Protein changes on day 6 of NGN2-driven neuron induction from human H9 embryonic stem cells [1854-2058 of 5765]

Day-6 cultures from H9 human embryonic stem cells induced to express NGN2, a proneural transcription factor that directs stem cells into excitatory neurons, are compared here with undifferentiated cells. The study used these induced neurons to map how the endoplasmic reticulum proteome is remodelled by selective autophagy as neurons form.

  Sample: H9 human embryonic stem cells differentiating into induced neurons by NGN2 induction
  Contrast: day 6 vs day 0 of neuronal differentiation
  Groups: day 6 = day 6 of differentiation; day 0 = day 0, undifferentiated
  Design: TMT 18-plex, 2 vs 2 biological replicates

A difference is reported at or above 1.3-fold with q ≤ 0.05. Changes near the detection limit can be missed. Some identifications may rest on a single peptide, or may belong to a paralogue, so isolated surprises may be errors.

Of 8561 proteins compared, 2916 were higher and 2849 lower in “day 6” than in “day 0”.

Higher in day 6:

| symbol | fold | consistent replicates |
| --- | --- | --- |
| PPME1 | 2.6-fold | 2/2 |
| ATP7A | 2.6-fold | 2/2 |
| CEP68 | 2.6-fold | 2/2 |
| PRKAR2B | 2.6-fold | 2/2 |
| SNX29 | 2.6-fold | 2/2 |
| SMAD3 | 2.6-fold | 2/2 |
| PEX19 | 2.6-fold | 2/2 |
| GOLM2 | 2.6-fold | 2/2 |
| SS18L1 | 2.6-fold | 2/2 |
| ABHD10 | 2.6-fold | 2/2 |
| SSBP3 | 2.6-fold | 2/2 |
| IRF2BP2 | 2.6-fold | 2/2 |
| ZNF658 | 2.6-fold | 2/2 |
| PRDX4 | 2.6-fold | 2/2 |
| COQ7 | 2.6-fold | 2/2 |
| SCML2 | 2.6-fold | 2/2 |
| MEF2D | 2.6-fold | 2/2 |
| ADCK5 | 2.6-fold | 2/2 |
| PELI2 | 2.6-fold | 2/2 |
| FGD3 | 2.6-fold | 2/2 |
| KCNN1 | 2.6-fold | 2/2 |
| FXYD6 | 2.6-fold | 2/2 |
| NR2C2 | 2.6-fold | 2/2 |
| ZNF148 | 2.6-fold | 2/2 |
| STRADB | 2.6-fold | 2/2 |
| KDM1B | 2.6-fold | 2/2 |
| NSF | 2.6-fold | 2/2 |
| CHMP3 | 2.6-fold | 2/2 |
| OSCP1 | 2.6-fold | 2/2 |
| PDXP | 2.6-fold | 2/2 |
| ECM1 | 2.6-fold | 2/2 |
| NDNF | 2.6-fold | 2/2 |
| ALG10B | 2.6-fold | 2/2 |
| HYCC2 | 2.6-fold | 2/2 |
| NDRG2 | 2.6-fold | 2/2 |
| EML1 | 2.5-fold | 2/2 |
| FRMD6 | 2.5-fold | 2/2 |
| IL17RC | 2.5-fold | 2/2 |
| CTSL | 2.5-fold | 2/2 |
| GJC1 | 2.5-fold | 2/2 |
| PSMD9 | 2.5-fold | 2/2 |
| KICS2 | 2.5-fold | 2/2 |
| CUL5 | 2.5-fold | 2/2 |
| HSPA12B | 2.5-fold | 2/2 |
| PCDHGB1 | 2.5-fold | 2/2 |
| NECTIN3 | 2.5-fold | 2/2 |
| THNSL1 | 2.5-fold | 2/2 |
| GDAP1 | 2.5-fold | 2/2 |
| CALCOCO2 | 2.5-fold | 2/2 |
| KHNYN | 2.5-fold | 2/2 |
| NEFH | 2.5-fold | 2/2 |
| SEPSECS | 2.5-fold | 2/2 |
| RANBP17 | 2.5-fold | 2/2 |
| OPTN | 2.5-fold | 2/2 |
| GABBR1 | 2.5-fold | 2/2 |
| TMEM35A | 2.5-fold | 2/2 |
| FN3KRP | 2.5-fold | 2/2 |
| LIN7A | 2.5-fold | 2/2 |
| PHAF1 | 2.5-fold | 2/2 |
| LFNG | 2.5-fold | 2/2 |
| MANEAL | 2.5-fold | 2/2 |
| OTUD7A | 2.5-fold | 2/2 |
| SERINC1 | 2.5-fold | 2/2 |
| NATD1 | 2.5-fold | 2/2 |
| GBA1 | 2.5-fold | 2/2 |
| TBC1D20 | 2.5-fold | 2/2 |
| TM7SF2 | 2.5-fold | 2/2 |
| TMEM97 | 2.5-fold | 2/2 |
| ALG9 | 2.5-fold | 2/2 |
| CAPN5 | 2.5-fold | 2/2 |
| ZNF407 | 2.5-fold | 2/2 |
| PSAP | 2.5-fold | 2/2 |
| NEO1 | 2.5-fold | 2/2 |
| ST8SIA3 | 2.5-fold | 2/2 |
| TCEA2 | 2.5-fold | 2/2 |
| CCM2 | 2.5-fold | 2/2 |
| PEX11B | 2.5-fold | 2/2 |
| FAM219A | 2.5-fold | 2/2 |
| LIPG | 2.5-fold | 2/2 |
| KIF19 | 2.5-fold | 2/2 |
| TMEM68 | 2.5-fold | 2/2 |
| RGS7 | 2.5-fold | 2/2 |
| BCL2L11 | 2.5-fold | 2/2 |
| CHMP2A | 2.5-fold | 2/2 |
| ULK2 | 2.5-fold | 2/2 |
| METTL6 | 2.5-fold | 2/2 |
| ABCB10 | 2.5-fold | 2/2 |
| SNX15 | 2.5-fold | 2/2 |
| IFI27L2 | 2.5-fold | 2/2 |
| ARID3A | 2.5-fold | 2/2 |
| EIF3J | 2.5-fold | 2/2 |
| ELAC1 | 2.5-fold | 2/2 |
| TGFBR1 | 2.5-fold | 2/2 |
| PNMA2 | 2.5-fold | 2/2 |
| TSPAN14 | 2.5-fold | 2/2 |
| ESD | 2.5-fold | 2/2 |
| TRIM68 | 2.5-fold | 2/2 |
| MAST1 | 2.5-fold | 2/2 |
| LNPK | 2.5-fold | 2/2 |
| ARSA | 2.4-fold | 2/2 |
| SLC25A40 | 2.4-fold | 2/2 |
| GABPB2 | 2.4-fold | 2/2 |
| ABCB1 | 2.4-fold | 2/2 |

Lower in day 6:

| gene | fold | consistent replicates |
| --- | --- | --- |
| BSG | 2.4-fold | 2/2 |
| TYSND1 | 2.4-fold | 2/2 |
| USP51 | 2.4-fold | 2/2 |
| TTF2 | 2.4-fold | 2/2 |
| TRABD | 2.4-fold | 2/2 |
| CIB1 | 2.4-fold | 2/2 |
| ERICH1 | 2.4-fold | 2/2 |
| FAU | 2.4-fold | 2/2 |
| RPUSD4 | 2.4-fold | 2/2 |
| DMD | 2.4-fold | 2/2 |
| UNC5B | 2.4-fold | 2/2 |
| GEMIN6 | 2.4-fold | 2/2 |
| BLM | 2.4-fold | 2/2 |
| YTHDC2 | 2.4-fold | 2/2 |
| EIF3M | 2.4-fold | 2/2 |
| SMTN | 2.4-fold | 2/2 |
| MTA3 | 2.4-fold | 2/2 |
| ANKZF1 | 2.4-fold | 2/2 |
| RSL1D1 | 2.4-fold | 2/2 |
| ZNHIT2 | 2.4-fold | 2/2 |
| UGCG | 2.4-fold | 2/2 |
| TERF1 | 2.4-fold | 2/2 |
| SNX10 | 2.4-fold | 2/2 |
| RAD18 | 2.3-fold | 2/2 |
| ELL | 2.3-fold | 2/2 |
| DNAJA3 | 2.3-fold | 2/2 |
| GALNT7 | 2.3-fold | 2/2 |
| GEMIN4 | 2.3-fold | 2/2 |
| NOVA2 | 2.3-fold | 2/2 |
| UTP14A | 2.3-fold | 2/2 |
| ABCF2 | 2.3-fold | 2/2 |
| NSA2 | 2.3-fold | 2/2 |
| SAV1 | 2.3-fold | 2/2 |
| THUMPD2 | 2.3-fold | 2/2 |
| HOMER2 | 2.3-fold | 2/2 |
| CHM | 2.3-fold | 2/2 |
| CCNL2 | 2.3-fold | 2/2 |
| NPM3 | 2.3-fold | 2/2 |
| PEX6 | 2.3-fold | 2/2 |
| FTH1 | 2.3-fold | 2/2 |
| SEPHS1 | 2.3-fold | 2/2 |
| PLD2 | 2.3-fold | 2/2 |
| STEAP2 | 2.3-fold | 2/2 |
| ASF1B | 2.3-fold | 2/2 |
| ZNF607 | 2.3-fold | 2/2 |
| ATG2A | 2.3-fold | 2/2 |
| TTC39B | 2.3-fold | 2/2 |
| SH2D4A | 2.3-fold | 2/2 |
| CTU2 | 2.3-fold | 2/2 |
| ARMCX4 | 2.3-fold | 2/2 |
| RNF10 | 2.3-fold | 2/2 |
| PPP2R5A | 2.3-fold | 2/2 |
| TMEM129 | 2.3-fold | 2/2 |
| WNK2 | 2.3-fold | 2/2 |
| GK5 | 2.3-fold | 2/2 |
| USP45 | 2.3-fold | 2/2 |
| GRSF1 | 2.3-fold | 2/2 |
| METTL25 | 2.3-fold | 2/2 |
| XYLT2 | 2.3-fold | 2/2 |
| RCL1 | 2.3-fold | 2/2 |
| MTHFD1L | 2.3-fold | 2/2 |
| GPI | 2.3-fold | 2/2 |
| BAZ2A | 2.3-fold | 2/2 |
| RRP36 | 2.3-fold | 2/2 |
| RPL34 | 2.3-fold | 2/2 |
| SNAPC2 | 2.3-fold | 2/2 |
| RYR2 | 2.3-fold | 2/2 |
| IMPDH2 | 2.3-fold | 2/2 |
| G3BP1 | 2.3-fold | 2/2 |
| EXO1 | 2.3-fold | 2/2 |
| WIZ | 2.3-fold | 2/2 |
| TRMT112 | 2.3-fold | 2/2 |
| RECQL4 | 2.3-fold | 2/2 |
| NOP16 | 2.3-fold | 2/2 |
| RPL7 | 2.3-fold | 2/2 |
| RRBP1 | 2.3-fold | 2/2 |
| EIF5 | 2.3-fold | 2/2 |
| RNF149 | 2.3-fold | 2/2 |
| LYN | 2.3-fold | 2/2 |
| DHCR7 | 2.3-fold | 2/2 |
| ALDOC | 2.3-fold | 2/2 |
| GRPEL2 | 2.3-fold | 2/2 |
| DDX10 | 2.3-fold | 2/2 |
| NDC1 | 2.3-fold | 2/2 |
| RIPK2 | 2.3-fold | 2/2 |
| CUL4A | 2.3-fold | 2/2 |
| POLE2 | 2.3-fold | 2/2 |
| CDC37L1 | 2.3-fold | 2/2 |
| ALG1 | 2.3-fold | 2/2 |
| CBY1 | 2.3-fold | 2/2 |
| CGN | 2.3-fold | 2/2 |
| SLC5A6 | 2.3-fold | 2/2 |
| UTP3 | 2.3-fold | 2/2 |
| NUP42 | 2.2-fold | 2/2 |
| RPL3 | 2.2-fold | 2/2 |
| TFDP1 | 2.2-fold | 2/2 |
| TNIK | 2.2-fold | 2/2 |
| IDH1 | 2.2-fold | 2/2 |
| BORA | 2.2-fold | 2/2 |
| FEM1C | 2.2-fold | 2/2 |
| EPHB4 | 2.2-fold | 2/2 |
| NPM1 | 2.2-fold | 2/2 |